ZSCAN29 Zinc finger and SCAN domain-containing protein 29, Homo sapiens [Q8IWY8]

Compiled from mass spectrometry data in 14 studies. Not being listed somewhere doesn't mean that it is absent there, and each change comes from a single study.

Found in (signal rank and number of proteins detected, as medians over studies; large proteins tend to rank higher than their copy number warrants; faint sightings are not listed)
- T-ALL cells; #5000 of 7500 (1 study)
- D283 Med cells; #5700 of 9600 (1 study)
- RC-K8 cells; #5400 of 7800 (1 study)
- SH-SY5Y cells; #5700 of 8700 (1 study)
- KCNR cells; #6000 of 8700 (1 study)
- MAST109 cells; #6100 of 8700 (1 study)

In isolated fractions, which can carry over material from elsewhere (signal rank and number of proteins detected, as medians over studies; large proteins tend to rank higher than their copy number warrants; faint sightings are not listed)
- HEK293T cells, microsomes; #550 of 5600 (1 study)

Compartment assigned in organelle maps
- nucleus; NCI-H1975 cells, NCI-H2009 cells, NCI-H727 cells, HEK293 cells
- high-density nucleosol, including ribosome; HCC827 cells, NCI-H322 cells, U251 cells

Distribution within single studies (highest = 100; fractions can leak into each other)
- MDA-MB-453 cells 100, HCC1599 cells 77, SUM185PE cells 55, HCC2157 cells 55, down to BT-549 cells 46
- fractions of HEK293T cells: microsomes 100, SEC61b-positive ER membrane vesicles 44, whole 38

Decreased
- iPSC 201B7 vs parental dermal fibroblasts [human induced pluripotent stem cells 201B7 vs human dermal fibroblasts HDF1388 in culture]: 4.4× (n=3)
- acidic pH 6.4 vs pH 7.4, both in hypoxia [human SW1222 colorectal cancer cells]: 1.8× (n=3)

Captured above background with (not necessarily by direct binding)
- PPAT antibody vs IgG control [PPAT co-immunoprecipitations from human MTHFD1 K56R cells vs IgG co-immunoprecipitations from human MTHFD1 K56R cells]: quantified only in PPAT IP, NUDT5 WT (n=3)
- EZH2 ProtA-TurboID vs IgG control, after DMSO [human NCI-H69 small cell lung cancer cells]: 2.1× (n=3)

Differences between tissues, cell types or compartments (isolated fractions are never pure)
- microsomes vs cell lysate [human HEK293T cells expressing cleavable epitope-tagged SEC61b]: 2.6× higher (n=3)

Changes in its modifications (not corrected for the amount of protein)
- S153 phosphorylation (Q8IWY8): LB-100 (4 µM, 12 h) vs untreated [human SW-480 colorectal adenocarcinoma cells]: 1.7× lower (n=4)